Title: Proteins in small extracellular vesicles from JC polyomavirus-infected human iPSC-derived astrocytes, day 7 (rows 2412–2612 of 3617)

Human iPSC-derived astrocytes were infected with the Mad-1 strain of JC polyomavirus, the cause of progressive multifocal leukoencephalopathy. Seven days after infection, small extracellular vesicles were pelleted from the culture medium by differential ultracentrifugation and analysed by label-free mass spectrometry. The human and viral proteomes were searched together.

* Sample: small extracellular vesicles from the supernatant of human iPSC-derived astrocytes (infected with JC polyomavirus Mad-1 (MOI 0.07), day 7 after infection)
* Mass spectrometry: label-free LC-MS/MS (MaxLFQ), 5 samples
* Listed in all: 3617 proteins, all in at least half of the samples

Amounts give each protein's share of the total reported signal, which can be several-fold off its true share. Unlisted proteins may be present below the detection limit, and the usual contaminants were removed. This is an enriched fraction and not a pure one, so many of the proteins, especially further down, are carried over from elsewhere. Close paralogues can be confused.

Lymphokine-activated killer T-cell-originated protein kinase (PBK): 15 ppm; Synaptotagmin-6 (SYT6): 15 ppm, found in 4 of 5, annotated in: cytoplasmic vesicle and secretory vesicle; Glycogen debranching enzyme (AGL): 15 ppm, annotated in: cytoplasm; Chronophin (PDXP): 15 ppm, found in 4 of 5, annotated in: cytoplasm and cytosol; Serine/threonine-protein kinase N1 (PKN1): 15 ppm, annotated in: cytoplasm and nucleus; Mucosa-associated lymphoid tissue lymphoma translocation protein 1 (MALT1): 15 ppm, annotated in: cytoplasm and perinuclear region; Peptidyl-prolyl cis-trans isomerase F, mitochondrial (PPIF): 15 ppm, found in 4 of 5, annotated in: mitochondrion; Rab11 family-interacting protein 1 (RAB11FIP1): 15 ppm, annotated in: recycling endosome and cytoplasmic vesicle; Importin subunit alpha-4 (KPNA3): 15 ppm, annotated in: cytoplasm and nucleus; Rab-like protein 3 (RABL3): 15 ppm; Proline-rich AKT1 substrate 1 (AKT1S1): 15 ppm, annotated in: cytoplasm and cytosol; Casein kinase I isoform alpha (CSNK1A1): 15 ppm, annotated in: cytoplasm and cytoskeleton; Neural cell adhesion molecule L1-like protein (CHL1): 15 ppm, found in 3 of 5, annotated in: cell membrane and secreted; Serine/threonine-protein phosphatase PP1-gamma catalytic subunit (PPP1CC): 15 ppm, annotated in: cytoplasm and nucleus; Splicing factor 3B subunit 5 (SF3B5): 15 ppm, annotated in: nucleus; SPARC-related modular calcium-binding protein 1 (SMOC1): 15 ppm, found in 4 of 5, annotated in: secreted and extracellular space; E3 ubiquitin-protein ligase TRIM56 (TRIM56): 15 ppm, annotated in: cytoplasm; Microtubule-associated protein 1S (MAP1S): 15 ppm, found in 4 of 5, annotated in: nucleus and cytoplasm; DDRGK domain-containing protein 1 (DDRGK1): 15 ppm, annotated in: endoplasmic reticulum; DnaJ homolog subfamily B member 2 (DNAJB2): 15 ppm, annotated in: cytoplasm and nucleus; Protein bicaudal D homolog 1 (BICD1): 15 ppm, annotated in: Golgi; Maleylacetoacetate isomerase (GSTZ1): 15 ppm, annotated in: cytoplasm.
Segment polarity protein dishevelled homolog DVL-3 (DVL3): 15 ppm, annotated in: cytoplasm; Tetratricopeptide repeat protein 1 (TTC1): 15 ppm, found in 4 of 5; BRISC and BRCA1-A complex member 1 (BABAM1): 15 ppm, annotated in: cytoplasm and nucleus; 2',5'-phosphodiesterase 12 (PDE12): 15 ppm, annotated in: mitochondrion; Anillin (ANLN): 15 ppm, annotated in: nucleus and cytoplasm; Protein phosphatase 1 regulatory subunit 12C (PPP1R12C): 15 ppm, annotated in: cytoplasm and cytoskeleton; Diphosphoinositol polyphosphate phosphohydrolase 2 (NUDT4/NUDT4B): 15 ppm, annotated in: cytoplasm; Phosphoribosyl pyrophosphate synthase-associated protein 1 (PRPSAP1): 15 ppm; Heat shock-related 70 kDa protein 2 (HSPA2): 15 ppm, found in 3 of 5, annotated in: cytoplasm and cytoskeleton; dCTP pyrophosphatase 1 (DCTPP1): 15 ppm, annotated in: mitochondrion and nucleus; SWI/SNF-related matrix-associated actin-dependent regulator of chromatin subfamily A member 5 (SMARCA5): 15 ppm, annotated in: nucleus and chromosome; STE20/SPS1-related proline-alanine-rich protein kinase (STK39): 15 ppm, annotated in: cytoplasm and nucleus; Luc7-like protein 3 (LUC7L3): 15 ppm, annotated in: nucleus; RNA-binding protein EWS (EWSR1): 15 ppm, found in 4 of 5, annotated in: nucleus and cytoplasm; Kinesin-like protein KIF3B (KIF3B): 15 ppm, annotated in: cytoplasm and cytoskeleton; Membrane-associated guanylate kinase, WW and PDZ domain-containing protein 1 (MAGI1): 15 ppm, annotated in: cell junction and tight junction; Methionine aminopeptidase 2 (METAP2): 14 ppm, annotated in: cytoplasm; Olfactomedin-like protein 2B (OLFML2B): 14 ppm, annotated in: secreted; COMM domain-containing protein 1 (COMMD1): 14 ppm, found in 4 of 5, annotated in: nucleus and cytoplasm; Antigen peptide transporter 2 (TAP2): 14 ppm, found in 4 of 5, annotated in: endoplasmic reticulum; Pleckstrin homology domain-containing family A member 7 (PLEKHA7): 14 ppm, annotated in: cell junction and adherens junction; Guanylate kinase (GUK1): 14 ppm, annotated in: photoreceptor inner segment and cytoplasm.
Platelet-derived growth factor C (PDGFC): 14 ppm, found in 4 of 5, annotated in: cytoplasm and cytosol; Ubiquitin-like protein ISG15 (ISG15): 14 ppm, found in 4 of 5, annotated in: cytoplasm and secreted; Succinate--CoA ligase [GDP-forming] subunit beta, mitochondrial (SUCLG2): 14 ppm, found in 4 of 5, annotated in: mitochondrion; Replication factor C subunit 4 (RFC4): 14 ppm, annotated in: nucleus; Isovaleryl-CoA dehydrogenase, mitochondrial (IVD): 14 ppm, found in 4 of 5, annotated in: mitochondrion; Intermembrane lipid transfer protein VPS13C (VPS13C): 14 ppm, annotated in: mitochondrion and lipid droplet; Nucleoredoxin (NXN): 14 ppm, annotated in: cytoplasm and cytosol; Microtubule-associated protein 1 light chain 3 beta (MAP1LC3B/MAP1LC3B2): 14 ppm, found in 4 of 5, annotated in: cytoplasmic vesicle and autophagosome membrane; Non-receptor tyrosine-protein kinase TYK2 (TYK2): 14 ppm, found in 4 of 5; Protein phosphatase 1 regulatory subunit 16A (PPP1R16A): 14 ppm, annotated in: cell membrane; SLIT-ROBO Rho GTPase-activating protein 2B (SRGAP2B): 14 ppm, found in 4 of 5; Sideroflexin-3 (SFXN3): 14 ppm, annotated in: mitochondrion; Probable glutathione peroxidase 8 (GPX8): 14 ppm, annotated in: membrane; Torsin-1A-interacting protein 2 (TOR1AIP2): 14 ppm, annotated in: endoplasmic reticulum and nucleus; Endoribonuclease Dicer (DICER1): 14 ppm, annotated in: cytoplasm and perinuclear region; Vacuolar protein sorting-associated protein 37A (VPS37A): 14 ppm, annotated in: late endosome membrane and nucleus; Sorting nexin-17 (SNX17): 14 ppm, annotated in: cytoplasm and early endosome; Uncharacterized protein C1orf50 (C1orf50): 14 ppm; Endoplasmic reticulum-Golgi intermediate compartment protein 1 (ERGIC1): 14 ppm, annotated in: endoplasmic reticulum and Golgi; BOS complex subunit NOMO2 (NOMO2/NOMO1/NOMO3): 14 ppm, annotated in: endoplasmic reticulum; COMM domain-containing protein 4 (COMMD4): 14 ppm, annotated in: cytoplasm and nucleus; MICOS complex subunit MIC60 (IMMT): 14 ppm, annotated in: mitochondrion.
Neuronal-specific septin-3 (SEPTIN3): 14 ppm, annotated in: cytoplasm and cytoskeleton; Protein VAC14 homolog (VAC14): 14 ppm, annotated in: endosome membrane and microsome membrane; Cytochrome c oxidase subunit 5A, mitochondrial (COX5A): 14 ppm, annotated in: mitochondrion; Signal recognition particle receptor subunit alpha (SRPRA): 14 ppm, annotated in: endoplasmic reticulum; COP9 signalosome complex subunit 6 (COPS6): 14 ppm, annotated in: nucleus and cytoplasm; Activating signal cointegrator 1 complex subunit 3 (ASCC3): 14 ppm, annotated in: nucleus and cytoplasm; Mechanosensitive cation channel TMEM63B (TMEM63B): 14 ppm, found in 4 of 5, annotated in: cell membrane and endoplasmic reticulum; Target of rapamycin complex subunit LST8 (MLST8): 14 ppm, annotated in: lysosome and cytoplasm; Arf-GAP domain and FG repeat-containing protein 1 (AGFG1): 14 ppm, annotated in: nucleus and cytoplasmic vesicle; TBC1 domain family member 4 (TBC1D4): 14 ppm, found in 4 of 5, annotated in: cytoplasm; Mitogen-activated protein kinase kinase kinase kinase 5 (MAP4K5): 14 ppm, annotated in: cytoplasm; Probable carboxypeptidase X1 (CPXM1): 14 ppm, found in 4 of 5, annotated in: secreted; Complement component 1 Q subcomponent-binding protein, mitochondrial (C1QBP): 14 ppm, annotated in: mitochondrion and nucleus; Cleavage and polyadenylation specificity factor subunit 6 (CPSF6): 14 ppm, found in 4 of 5, annotated in: nucleus and nucleoplasm; C2 domain-containing protein 5 (C2CD5): 14 ppm, annotated in: cytoplasmic vesicle membrane and cytoplasm; Rho guanine nucleotide exchange factor 12 (ARHGEF12): 14 ppm, annotated in: cytoplasm and membrane; Succinate dehydrogenase [ubiquinone] flavoprotein subunit, mitochondrial (SDHA): 14 ppm, annotated in: mitochondrion; DNA fragmentation factor subunit alpha (DFFA): 14 ppm, annotated in: cytoplasm; Ras GTPase-activating protein 4 (RASA4/RASA4B): 14 ppm, found in 4 of 5, annotated in: cytoplasm and cytosol; Splicing regulatory glutamine/lysine-rich protein 1 (SREK1): 14 ppm, found in 4 of 5, annotated in: nucleus; Kinesin-like protein KIF21A (KIF21A): 14 ppm, found in 4 of 5, annotated in: cytoplasm and cytoskeleton; Glycogen [starch] synthase, muscle (GYS1): 14 ppm.
Gamma-tubulin complex component 2 (TUBGCP2): 14 ppm, annotated in: cytoplasm and cytoskeleton; UDP-N-acetylglucosamine--peptide N-acetylglucosaminyltransferase 110 kDa subunit (OGT): 14 ppm, annotated in: nucleus and cytoplasm; Ataxin-2 (ATXN2): 14 ppm, annotated in: cytoplasm; Choline/ethanolamine transporter FLVCR1 (FLVCR1): 14 ppm, annotated in: cell membrane and mitochondrion; Splicing factor 3A subunit 2 (SF3A2): 14 ppm, found in 4 of 5, annotated in: nucleus; Oxysterol-binding protein-related protein 9 (OSBPL9): 14 ppm, annotated in: late endosome membrane and Golgi; Proteasome assembly chaperone 1 (PSMG1): 14 ppm, annotated in: cytoplasm and endoplasmic reticulum; Eukaryotic translation initiation factor 4E-binding protein 1 (EIF4EBP1): 14 ppm, annotated in: cytoplasm and nucleus; Protein lin-7 homolog B (LIN7B): 14 ppm, annotated in: cell membrane and basolateral cell membrane; Paraneoplastic antigen Ma2 (PNMA2): 14 ppm, annotated in: nucleus and nucleolus; N-terminal Xaa-Pro-Lys N-methyltransferase 1 (NTMT1): 13 ppm, annotated in: nucleus; Mitochondrial peptide methionine sulfoxide reductase (MSRA): 13 ppm, found in 4 of 5, annotated in: mitochondrion and cytoplasm; Monocarboxylate transporter 4 (SLC16A3): 13 ppm, annotated in: cell membrane and basolateral cell membrane; E3 ubiquitin-protein ligase RBX1 (RBX1): 13 ppm, found in 4 of 5, annotated in: cytoplasm and nucleus; SWI/SNF-related matrix-associated actin-dependent regulator of chromatin subfamily A member 4 (SMARCA4): 13 ppm, annotated in: nucleus; Transducin beta-like protein 2 (TBL2): 13 ppm, found in 4 of 5; SNARE-associated protein Snapin (SNAPIN): 13 ppm, annotated in: membrane and cytoplasm; Ankyrin-3 (ANK3): 13 ppm, found in 4 of 5, annotated in: cytoplasm and cytoskeleton; Tomoregulin-2 (TMEFF2): 13 ppm, found in 4 of 5, annotated in: membrane and secreted; Translocon-associated protein subunit gamma (SSR3): 13 ppm, found in 4 of 5, annotated in: endoplasmic reticulum; Kinetochore protein Spc24 (SPC24): 13 ppm, annotated in: nucleus and chromosome; Rho family-interacting cell polarization regulator 1 (RIPOR1): 13 ppm, found in 4 of 5, annotated in: cytoplasm and Golgi.
Inhibin beta E chain (INHBE): 13 ppm, found in 3 of 5, annotated in: secreted; NF-kappa-B essential modulator (IKBKG): 13 ppm, annotated in: cytoplasm and nucleus; Protein MTSS 2 (MTSS2): 13 ppm, annotated in: cytoplasm and cell projection; Tetraspanin-6 (TSPAN6): 13 ppm, found in 4 of 5, annotated in: membrane; Protocadherin Fat 4 (FAT4): 13 ppm, found in 4 of 5, annotated in: membrane; Glycine cleavage system H protein, mitochondrial (GCSH): 13 ppm, annotated in: mitochondrion; Serine/threonine-protein kinase 38 (STK38): 13 ppm, annotated in: nucleus and cytoplasm; Prolyl 3-hydroxylase 3 (P3H3): 13 ppm, annotated in: endoplasmic reticulum; Protein MIX23 (MIX23): 13 ppm, found in 4 of 5; CUGBP Elav-like family member 1 (CELF1): 13 ppm, found in 4 of 5, annotated in: nucleus and cytoplasm; AP-2 complex subunit sigma (AP2S1): 13 ppm, found in 4 of 5, annotated in: cell membrane and membrane; Guanine nucleotide exchange factor MSS4 (RABIF): 13 ppm; Segment polarity protein dishevelled homolog DVL-2 (DVL2): 13 ppm, annotated in: cell membrane and cytoplasm; Serine racemase (SRR): 13 ppm; LIM and calponin homology domains-containing protein 1 (LIMCH1): 13 ppm, annotated in: cytoplasm and cytoskeleton; Tumor necrosis factor receptor superfamily member 12A (TNFRSF12A): 13 ppm, found in 3 of 5, annotated in: membrane; Acyl-protein thioesterase 1 (LYPLA1): 13 ppm, found in 4 of 5, annotated in: cytoplasm and cell membrane; Protein DOP1B (DOP1B): 13 ppm, annotated in: early endosome membrane and Golgi; von Willebrand factor A domain-containing protein 5A (VWA5A): 13 ppm; AP-3 complex subunit mu-1 (AP3M1): 13 ppm, annotated in: Golgi and cytoplasmic vesicle membrane; Protein DPCD (DPCD): 13 ppm; Ataxin-2-like protein (ATXN2L): 13 ppm, found in 4 of 5, annotated in: membrane and cytoplasm.
Phosphoprotein associated with glycosphingolipid-enriched microdomains 1 (PAG1): 13 ppm, annotated in: cell membrane; General transcription factor IIF subunit 2 (GTF2F2): 13 ppm, found in 4 of 5, annotated in: nucleus; Reduced folate transporter (SLC19A1): 13 ppm, annotated in: cell membrane and apical cell membrane; Sodium- and chloride-dependent taurine transporter (SLC6A6): 13 ppm, annotated in: cell membrane; Actin-binding protein WASF3 (WASF3): 13 ppm, annotated in: cytoplasm and cytoskeleton; Serine/threonine-protein kinase PAK 4 (PAK4): 13 ppm, annotated in: cytoplasm; Serine hydroxymethyltransferase, cytosolic (SHMT1): 13 ppm, found in 4 of 5, annotated in: cytoplasm; Claudin-12 (CLDN12): 13 ppm, found in 4 of 5, annotated in: cell junction and tight junction; ADP-ribosylation factor-binding protein GGA1 (GGA1): 13 ppm, annotated in: Golgi and endosome membrane; Superkiller complex protein 8 (SKIC8): 13 ppm, annotated in: nucleus and cytoplasm; EKC/KEOPS complex subunit TP53RK (TP53RK): 13 ppm, found in 4 of 5, annotated in: cytoplasm and nucleus; Putative RNA-binding protein Luc7-like 1 (LUC7L): 13 ppm; Vesicle-associated membrane protein 7 (VAMP7): 13 ppm, annotated in: cytoplasmic vesicle and secretory vesicle membrane; Actin filament-associated protein 1 (AFAP1): 13 ppm, annotated in: cytoplasm and cytoskeleton; RNA polymerase II-associated protein 3 (RPAP3): 13 ppm, found in 4 of 5; Grancalcin (GCA): 13 ppm, annotated in: cytoplasm and cytoplasmic granule membrane; FAS-associated factor 1 (FAF1): 13 ppm, annotated in: nucleus; Clustered mitochondria protein homolog (CLUH): 13 ppm, annotated in: cytoplasm and cytoplasmic granule; Thioredoxin-interacting protein (TXNIP): 13 ppm, found in 4 of 5, annotated in: cytoplasm and nucleus; RNA 3'-terminal phosphate cyclase (RTCA): 13 ppm, found in 4 of 5, annotated in: nucleus and nucleoplasm; Amyloid-beta A4 precursor protein-binding family A member 1 (APBA1): 13 ppm, annotated in: cytoplasm and perinuclear region; Golgi-specific brefeldin A-resistance guanine nucleotide exchange factor 1 (GBF1): 13 ppm, annotated in: Golgi and endoplasmic reticulum.
DnaJ homolog subfamily C member 10 (DNAJC10): 13 ppm, annotated in: endoplasmic reticulum; Ankyrin repeat domain-containing protein 50 (ANKRD50): 13 ppm, found in 4 of 5, annotated in: endosome; Copper-transporting ATPase 1 (ATP7A): 13 ppm, annotated in: Golgi and cell membrane; Protein transport protein Sec23B (SEC23B): 13 ppm, annotated in: cytoplasmic vesicle and copii-coated vesicle membrane; cAMP-dependent protein kinase type II-beta regulatory subunit (PRKAR2B): 13 ppm, annotated in: cytoplasm and cell membrane; Leucine zipper protein 1 (LUZP1): 13 ppm, annotated in: cytoplasm and cytoskeleton; Protein-tyrosine sulfotransferase 2 (TPST2): 13 ppm, annotated in: Golgi; PHD finger protein 6 (PHF6): 13 ppm, annotated in: nucleus and nucleolus; N-terminal kinase-like protein (SCYL1): 13 ppm, annotated in: cytoplasm and cytoskeleton; BOS complex subunit NCLN (NCLN): 13 ppm, annotated in: endoplasmic reticulum; Sorting nexin-4 (SNX4): 13 ppm, annotated in: early endosome membrane; Divergent protein kinase domain 2A (DIPK2A): 13 ppm, found in 4 of 5, annotated in: cytoplasmic vesicle and copi-coated vesicle; Pyruvate dehydrogenase E1 component subunit beta, mitochondrial (PDHB): 13 ppm, annotated in: mitochondrion; Cleavage stimulation factor subunit 2 (CSTF2): 13 ppm, annotated in: nucleus; Cytosolic purine 5'-nucleotidase (NT5C2): 13 ppm, found in 4 of 5, annotated in: cytoplasm and cytosol; Nuclear factor NF-kappa-B p105 subunit (NFKB1): 13 ppm, annotated in: cytoplasm and nucleus; Protein canopy homolog 3 (CNPY3): 13 ppm, annotated in: endoplasmic reticulum; Methanethiol oxidase (SELENBP1): 13 ppm, annotated in: nucleus and cytoplasm; Thymocyte nuclear protein 1 (THYN1): 13 ppm, found in 4 of 5, annotated in: nucleus; Cyclin-Y-like protein 1 (CCNYL1): 13 ppm, annotated in: cell membrane; Fibroblast growth factor receptor 1 (FGFR1): 13 ppm, annotated in: cell membrane and nucleus; Hydroxysteroid dehydrogenase-like protein 2 (HSDL2): 13 ppm, annotated in: peroxisome and mitochondrion.
Tubulin-specific chaperone D (TBCD): 13 ppm, annotated in: cell junction and tight junction; Phosphatidylinositol 4-phosphate 5-kinase type-1 gamma (PIP5K1C): 13 ppm, annotated in: cell membrane and endomembrane system; Golgi membrane protein 1 (GOLM1): 13 ppm, annotated in: Golgi; Syntaxin-8 (STX8): 13 ppm, annotated in: membrane; Tripartite motif-containing protein 16 (TRIM16): 13 ppm, annotated in: cytoplasm; Claudin domain-containing protein 1 (CLDND1): 12 ppm, found in 4 of 5, annotated in: cell junction and tight junction; Transmembrane protein 237 (TMEM237): 12 ppm, annotated in: membrane and cell projection; Isochorismatase domain-containing protein 2 (ISOC2): 12 ppm, found in 4 of 5, annotated in: cytoplasm and nucleus; NAD(+) hydrolase SARM1 (SARM1): 12 ppm, found in 4 of 5, annotated in: cytoplasm and cell projection; Aldehyde dehydrogenase family 3 member A2 (ALDH3A2): 12 ppm, annotated in: microsome membrane and endoplasmic reticulum; Receptor-type tyrosine-protein phosphatase S (PTPRS): 12 ppm, annotated in: cell membrane and cell projection; FERM domain-containing protein 4A (FRMD4A): 12 ppm, annotated in: cytoplasm and cytoskeleton; Syntaxin-10 (STX10): 12 ppm, annotated in: Golgi; Discoidin, CUB and LCCL domain-containing protein 1 (DCBLD1): 12 ppm, annotated in: membrane; E3 ubiquitin-protein ligase MIB1 (MIB1): 12 ppm, annotated in: cytoplasm and cytoskeleton; Frizzled-3 (FZD3): 12 ppm, found in 4 of 5, annotated in: membrane and cell membrane; Filamin A-interacting protein 1-like (FILIP1L): 12 ppm, annotated in: cytoplasm and membrane; Eukaryotic initiation factor 4A-II (EIF4A2): 12 ppm; Hyaluronan synthase 3 (HAS3): 12 ppm, found in 3 of 5, annotated in: cell membrane and Golgi; Hyaluronan mediated motility receptor (HMMR): 12 ppm, found in 3 of 5, annotated in: cell surface and cytoplasm; Histone-lysine N-methyltransferase SETD7 (SETD7): 12 ppm, annotated in: nucleus and chromosome; Reticulophagy regulator 3 (RETREG3): 12 ppm, found in 4 of 5, annotated in: endoplasmic reticulum.
SEC23-interacting protein (SEC23IP): 12 ppm, found in 4 of 5, annotated in: cytoplasmic vesicle and copii-coated vesicle membrane; AP-1 complex subunit gamma-1 (AP1G1): 12 ppm, annotated in: Golgi and cytoplasmic vesicle; Adenylate cyclase type 6 (ADCY6): 12 ppm, annotated in: cell membrane and cell projection.